Targeted nucleotide panel in mouse Panc02 pancreatic cancer cells carrying a non-targeting guide

Panc02 is a chemically induced mouse pancreatic adenocarcinoma cell line. These control cells carry a doxycycline-inducible CRISPR/Cas9 system with a non-targeting guide RNA and were grown for two days in medium with added cytidine. A targeted panel of adenine, cytosine and uracil nucleotides, cytidine, uridine and UDP-hexose was measured.

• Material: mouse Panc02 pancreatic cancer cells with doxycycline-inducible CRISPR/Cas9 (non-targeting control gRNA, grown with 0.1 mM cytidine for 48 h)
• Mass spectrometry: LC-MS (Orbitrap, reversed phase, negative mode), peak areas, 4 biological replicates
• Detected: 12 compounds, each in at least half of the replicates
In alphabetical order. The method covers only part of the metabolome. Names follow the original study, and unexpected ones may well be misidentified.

• ADP
• AMP
• ATP
• CDP
• CMP
• CTP
• Cytidine
• UDP
• UDP-hexose
• UMP
• Uridine
• UTP